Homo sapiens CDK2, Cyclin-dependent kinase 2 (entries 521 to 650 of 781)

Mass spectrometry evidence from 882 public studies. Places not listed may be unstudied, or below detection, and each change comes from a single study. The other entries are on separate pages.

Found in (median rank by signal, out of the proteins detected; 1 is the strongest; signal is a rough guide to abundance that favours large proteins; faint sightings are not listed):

  pancreas  rank 4300 of 6200 (1 study)
  intestinal organoid monolayers (Homo sapiens with microbial community)  rank 4400 of 6300 (1 study)
  cardiac organoids  rank 4600 of 6600 (1 study)
  thoracic aorta  rank 4700 of 6800 (1 study)
  mammary xenograft tumor (Homo sapiens with Mus musculus)  rank 5200 of 8100 (1 study)
  mesenchymal stem cells  rank 5300 of 7500 (1 study)

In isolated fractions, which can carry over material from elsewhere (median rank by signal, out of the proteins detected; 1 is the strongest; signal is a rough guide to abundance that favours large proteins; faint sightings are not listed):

  HT-1197 cells, amyloid fraction  rank 260 of 1500 (1 study)
  P493-6 cells, membranes  rank 450 of 2700 (1 study)
  C91/PL cells, virions (Homo sapiens with Human T-lymphotropic virus 1)  rank 400 of 2100 (1 study)
  MM.1S cells, cell surface  rank 580 of 2900 (1 study)
  neuroblastoma xenograft, plasma membrane  rank 640 of 3300 (1 study)
  SHEP21N cells, membranes  rank 630 of 3200 (1 study)
  MCF7 cells, extracellular vesicles  rank 600 of 2600 (1 study)
  nasal epithelial cells, mucus  rank 750 of 4000 (1 study)
  BEAS-2B cells, nucleus  rank 720 of 3600 (1 study)
  bronchial epithelial cells, mucus  rank 820 of 4000 (1 study)
  Expi293F cells, extracellular vesicles  rank 770 of 2900 (1 study)
  HEK293 cells, polysome fractions 9-10  rank 810 of 2900 (1 study)
  Jurkat cells, extracellular vesicles  rank 920 of 3600 (1 study)
  HEK293T cells, microsomes  rank 1200 of 6400 (1 study)
  HCT116 cells, nucleus  rank 1300 of 4700 (1 study)
  K562 cells, NP-40-soluble fraction  rank 1400 of 5400 (1 study)
  HEK293F cells, cytoplasm  rank 1500 of 5700 (1 study)
  HEK293F cells, nucleus  rank 1400 of 5100 (1 study)
  naive pluripotent stem cells, chromatin  rank 1500 of 5600 (1 study)
  LAPC-4 cells, extracellular vesicles  rank 1600 of 5600 (1 study)
  IMR-90 cells, soluble fraction  rank 1800 of 7100 (1 study)
  A549 cells, early endosomes (Homo sapiens with Influenza A virus)  rank 2000 of 7400 (1 study)
  A549 cells, late endosomes (Homo sapiens with Influenza A virus)  rank 2000 of 7200 (1 study)

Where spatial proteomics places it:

  nucleus  U2OS cells, THP-1 cells, CFBE41o- cells
  cytosol  SGBS preadipocytes, A549 cells

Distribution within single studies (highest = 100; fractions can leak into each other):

  skin cancer cell lines 100, haematopoietic and lymphoid cancer cell lines 54, urinary tract cancer cells 53, autonomic ganglia cancer cell lines 45, down to thyroid cancer cells 30
  RKO cells 100, induced pluripotent stem cells 34, HT-29 cells 30
  KOPN-8 cells cell surface 100, BEL-1 cells cell surface 82, EBV B lymphoblastoid cells cell surface 68, REH cells cell surface 19, down to BV-173 cells cell surface 15
  ML-2 cells 100, HL-60 cells 92, RS4;11 cells 82, SD-1 cells 75, down to KG-1a cells 27
  G-361 cells 100, SK-MEL-3 cells 64, SH-4 cells 51, SK-MEL-1 cells 10, down to RPMI-7951 cells 7
  HFE cells 100, NUGC cells 33, MKN cells 27
  HEK293T cells 100, HCT116 cells 88, U2OS cells 70, RPE1 cells 46
  PH5CH hepatocytes 100, HLE cells 99, HLF cells 84, Hep3B cells 69, down to HepG2 cells 21
  SK-MEL-2 cells 100, Jurkat cells 34, MCF7 cells 29, A431 cells 28, down to NCI-H1975 cells 17
  Panc 10.05 cells 100, SW1990 cells 59, HPAC cells 46, PANC-1 cells 41, down to MIA PaCa-2 cells 17
  Jurkat cells 100, K562 cells 55, HEK293 cells 48, RKO cells 40, down to HepG2 cells 4
  PH5CM-LTb1 cells 100, PH5CH-LTm cells 98, PH5CH cells 86, HLE cells 85, down to HepG2 cells 18
  NCI-H23 cells culture medium 100, NCI-H1975 cells culture medium 95, NCI-H1437 cells culture medium 47
  CaOV3 cells 100, IGROV1 cells 69, JHOC-5 cells 49, A2780 cells 43, down to OVSAHO cells 27
  K562 cells 100, NOMO-1 cells 63, MOLM-16 cells 50
  fractions of HEK293T cells: whole 100, microsomes 76, REEP5-positive ER membrane vesicles 57
  fractions of MDA-MB-231 cells: small extracellular vesicles 100, blebbisomes 38, motile vesicles 35, large extracellular vesicles 27

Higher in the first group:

  PeS-9 (4 µM, 48 h) vs DMSO vehicle [human 22Rv1 prostate cancer cells]: 1.9-fold (n=3)
  adrenocortical tumour vs normal adrenal tissue [adrenal gland tissue from children]: 1.8-fold (n=32)
  EBV infection (2 days) vs uninfected [primary B cells isolated from human peripheral blood and cultured]: 1.5-fold (n=3)
  EBV infection (4 days) vs uninfected [primary B cells isolated from human peripheral blood and cultured]: 3-fold (n=3)
  EBV infection (7 days) vs uninfected [primary B cells isolated from human peripheral blood and cultured]: 2.5-fold (n=3)
  EBV infection (14 days) vs uninfected [primary B cells isolated from human peripheral blood and cultured]: 2.1-fold (n=3)
  EBV infection (28 days) vs uninfected [primary B cells isolated from human peripheral blood and cultured]: 1.8-fold (n=3)
  BT-549 triple-negative breast cancer cells vs non-tumorigenic MCF-10A cells [human BT-549 breast cancer cells vs human MCF-10A breast epithelial cells]: 2.1-fold (n=9)
  96 h after BCR stimulation vs before stimulation [primary chronic lymphocytic leukemia B cells from peripheral blood of patients, cultured ex vivo]: 2.1-fold (n=6)
  colorectal cancer vs adenoma [colorectal carcinoma tissue vs colorectal adenoma tissue]: 2.1-fold (n=30)
  embryoid bodies vs iPSCs [embryoid bodies differentiated from human hi12 iPSCs vs human hi12 induced pluripotent stem cells]: 1.4-fold (n=3)
  embryoid body differentiation vs undifferentiated stem cells [embryoid bodies differentiated from human HS980 embryonic stem cells vs human HS980 embryonic stem cells]: 1.7-fold (n=3)
  invasive carcinoma vs FOXJ1-negative epithelium [laser-microdissected epithelial cells from human fallopian tube lesions and high-grade serous carcinoma]: 2-fold (n=6)
  Httex1 72Q-GFP vs GFP alone [urea-soluble insoluble fraction of human HEK293 cells transfected with huntingtin exon 1 constructs]: 3.2-fold (n=3)
  MG132 vs DMSO in cysteine-free medium [human HEK293T cells]: 2.4-fold (n=4)
  MLN4924 vs DMSO in cysteine-free medium [human HEK293T cells]: 1.8-fold (n=4)
  day 12 of hepatogenic differentiation vs day 0 undifferentiated [human induced pluripotent stem cells undergoing hepatogenic differentiation]: 2-fold (n=4)
  HCMV infection (48 h) vs mock, in wild-type cells [human HFF-1 foreskin fibroblasts]: 1.6-fold (n=4)
  HCMV infection (72 h) vs mock, in wild-type cells [human HFF-1 foreskin fibroblasts]: 2-fold (n=4)
  HCMV infection (72 h) vs mock, in ZAP knockout cells [human HFF-1 foreskin fibroblasts]: 2-fold (n=4)
  NCGC-6782 (1 µM, 24 h) vs DMSO [human HT-1080 cells]: 1.5-fold (n=4)
  10 h (G2) vs 0 h after release from palbociclib arrest [human hTERT-RPE-1 cells synchronised with palbociclib]: 1.5-fold (n=2)
  15 h (M/early G1) vs 0 h after release from palbociclib arrest [human hTERT-RPE-1 cells synchronised with palbociclib]: 1.6-fold (n=2)
  induced hepatocytes vs iPSCs, both control [induced hepatocytes differentiated from human iPSCs in culture vs human induced pluripotent stem cells]: 1.5-fold (n=5)
  day 1 vs day 0 of neuronal differentiation [H9 human embryonic stem cells differentiating into induced neurons by NGN2 induction]: 1.4-fold (n=2)
  day 2 vs day 0 of neuronal differentiation [H9 human embryonic stem cells differentiating into induced neurons by NGN2 induction]: 1.3-fold (n=2)
  day 4 vs day 0 of neuronal differentiation [H9 human embryonic stem cells differentiating into induced neurons by NGN2 induction]: 1.4-fold (n=2)
  day 6 vs day 0 of neuronal differentiation [H9 human embryonic stem cells differentiating into induced neurons by NGN2 induction]: 1.9-fold (n=2)
  day 12 vs day 0 of neuronal differentiation [H9 human embryonic stem cells differentiating into induced neurons by NGN2 induction]: 1.6-fold (n=2)
  iPSC 201B7 vs parental dermal fibroblasts [human induced pluripotent stem cells 201B7 vs human dermal fibroblasts HDF1388 in culture]: 2.8-fold (n=3)
  JC polyomavirus infection (day 21) vs mock infection [small extracellular vesicles from the supernatant of human iPSC-derived astrocytes]: quantified only in JCPyV D21 (n=4)
  JC polyomavirus infection (day 28) vs mock infection [small extracellular vesicles from the supernatant of human iPSC-derived astrocytes]: quantified only in JCPyV D28 (n=4)
  day 17 of differentiation vs day 0 [human induced pluripotent stem cells differentiated into keratinocytes in culture]: 2.8-fold (n=5)
  day 1 vs day 0 of doxycycline-induced NGN3 differentiation [human NGN3-inducible iPSC-derived neurons (NGN3m line) differentiated in culture]: 1.6-fold (n=3)
  day 34 vs day 22 of differentiation [kidney organoids differentiated from human induced pluripotent stem cells]: 1.6-fold (n=3)
  hepatocellular carcinoma tumor vs adjacent non-tumor tissue [liver tissue from patients with hepatocellular carcinoma]: 2-fold (n=124)
  large cell carcinoma vs adenocarcinoma [early-stage non-small cell lung cancer tumours]: 1.4-fold (n=22)
  large cell neuroendocrine carcinoma vs adenocarcinoma [early-stage non-small cell lung cancer tumours]: 1.6-fold (n=10)
  long-term estrogen-deprived (LTED) vs parental, both serum-starved and unstimulated [human MCF7 breast cancer cells]: 1.5-fold (n=3)
  long-term estrogen-deprived (LTED) cells in their own estrogen-free medium vs parental cells in normal medium [human MCF7 breast cancer cells]: 1.8-fold (n=3)
  long-term estrogen deprivation vs parental regular medium [human MCF7 breast cancer cells]: 1.8-fold (n=3)
  actinomycin D (18 h) vs untreated [human MDA-MB-231 breast cancer cells]: 1.6-fold (n=5)
  MDA-MB-231 triple-negative breast cancer cells vs non-tumorigenic MCF-10A cells [human MDA-MB-231 breast cancer cells vs human MCF-10A breast epithelial cells]: 1.8-fold (n=9)
  day 21 neural stem cells vs day 0 iPSCs [3D neural stem cell spheroids derived from human SBAD2 iPSCs by neural induction vs human SBAD2 induced pluripotent stem cells]: quantified only in D21 control (n=5)
  palbociclib alone (enlarged) vs palbociclib plus Torin1 for 6 days [human RPE1 cells arrested in G1 with palbociclib]: 2.8-fold (n=3)
  enlarged cells vs contact-inhibited cells, both in palbociclib for 6 days [human RPE1 cells arrested in G1 with palbociclib]: 2.3-fold (n=3)
  8 days vs 0 min of differentiation [human pluripotent stem cells differentiating into cerebral organoids]: 1.5-fold (n=4)
  olaparib vs DMSO, both ARH3 knockout with 90 min H2O2 [chromatin fraction of human U2OS ARH3 knockout cells]: 1.6-fold (n=4)
  reconditioning with whole blood vs decellularized [tissue-engineered human veins]: 2.5-fold (n=15)

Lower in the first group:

  6 Gy irradiation (48 h) vs untreated, in PBRM1 knockout cells [human 1BR3-hTERT immortalized fibroblasts]: 2.5-fold (n=2)
  vemurafenib (24 h) vs untreated [human A375 melanoma cells]: 2-fold (n=3)
  bleomycin (60 ug/mL, 72 h) vs DMSO control [human A549 lung adenocarcinoma cells]: 1.6-fold (n=5)
  doxycycline-induced EWSR1-FLI1 knockdown vs untreated [human A673 Ewing sarcoma cells with doxycycline-inducible EWSR1-FLI1 shRNA]: 1.8-fold (n=3)
  osteogenic induction for 14 days vs growth medium (day 0), control shRNA cells [human ASC/TERT1 adipose-derived mesenchymal stem cells carrying a control shRNA vector]: 1.6-fold (n=3)
  20 µM E2 vs untreated [human BT474 breast cancer cells]: 1.7-fold (n=4)
  RS-35d (20 µM, 24 h) vs DMSO vehicle [human BxPC-3 pancreatic ductal adenocarcinoma cells]: 4.4-fold (n=3)
  tazemetostat vs DMSO, wild-type HIV-1 infection [human CD4+ T cells infected in vitro with wild-type HIV-1]: 1.6-fold (n=6)
  day 70 vs day 0 of differentiation [human cerebral organoids derived from stem cells]: 1.4-fold (n=4)
  day 120 vs day 0 of differentiation [human cerebral organoids derived from stem cells]: 1.5-fold (n=4)
  doxycycline-induced EWSR1-ERG knockdown vs untreated [human CHLA-25 Ewing sarcoma cells with doxycycline-inducible EWSR1-ERG shRNA]: 1.5-fold (n=3)
  differentiated cells vs stem cells [differentiated epithelial cells of human colon organoids grown in vitro vs stem cells of human colon organoids grown in vitro]: 1.7-fold (n=3)
  cortical organoids (IDMA medium) vs undifferentiated iPSCs [10-week cortical organoids differentiated from human induced pluripotent stem cells vs human induced pluripotent stem cells (UCLiOO017-A-1 line)]: 14-fold (n=3)
  FBL knockdown vs scrambled control, 96 h [cultured human cells]: 1.3-fold (n=3)
  14 days of differentiation (PBS) vs undifferentiated [human neural stem cells differentiated in culture for 14 days vs human neural stem cells in culture]: 1.6-fold (n=3)
  30 days of differentiation vs undifferentiated stem cells [human neocortex-derived neuroepithelial stem cell cultures]: 4.9-fold (n=3)
  60 days of differentiation vs undifferentiated stem cells [human neocortex-derived neuroepithelial stem cell cultures]: 8-fold (n=3)
  90 days of differentiation vs undifferentiated stem cells [human neocortex-derived neuroepithelial stem cell cultures]: 4.7-fold (n=3)
  120 days of differentiation vs undifferentiated stem cells [human neocortex-derived neuroepithelial stem cell cultures]: 2.9-fold (n=2)
  doxycycline-induced EWSR1-FLI1 knockdown vs untreated [human EW-1 Ewing sarcoma cells with doxycycline-inducible EWSR1-FLI1 shRNA]: 1.6-fold (n=3)
  doxycycline-induced EWSR1-FLI1 knockdown vs untreated [human EW-22 Ewing sarcoma cells with doxycycline-inducible EWSR1-FLI1 shRNA]: 2.4-fold (n=3)
  doxycycline-induced EWSR1-ERG knockdown vs untreated [human EW-3 Ewing sarcoma cells with doxycycline-inducible EWSR1-ERG shRNA]: 1.5-fold (n=3)
  gefitinib-resistant HCC827/GR vs parental HCC827 [human HCC827 lung adenocarcinoma cells]: 1.6-fold (n=3)
  MRPS31 knockout vs wild type [human HEK293 cells]: 1.9-fold (n=4)
  cPDS vs untreated [human HEK293T cells]: 1.6-fold (n=5)
  HNF4A DNA-binding domain deletion vs wild type, at day 9 [hepatic progenitor cells (day 9 of differentiation) derived from human embryonic stem cells]: 2.4-fold (n=4)
  MG132 (from 2 h after infection) vs no MG132, in vaccinia virus infection at 12 h [human HFFF-TERT fibroblasts]: 1.6-fold (n=3)
  Torin2 (24 h) vs DMSO [human HMC3 microglial cells]: 2.2-fold (n=3)
  miR-940 overexpression vs control pre-miR transfection [human HT-1080 fibrosarcoma cells]: 2-fold (n=4)
  RSL3 vs vehicle (DMSO) [human HT-1080 fibrosarcoma cells]: 1.5-fold (n=3)
  PHD2 and GSTP1 double knockout vs control [human HT29 colorectal cancer cells]: 1.7-fold (n=3)
  50 µM mitragynine (24 h) vs DMSO vehicle [human HT-29 colorectal adenocarcinoma cells]: 1.8-fold (n=5)
  day 7 vs day 0 of differentiation [human imBMEP-A immortalized bone marrow erythroid progenitor cells]: 6.5-fold (n=8)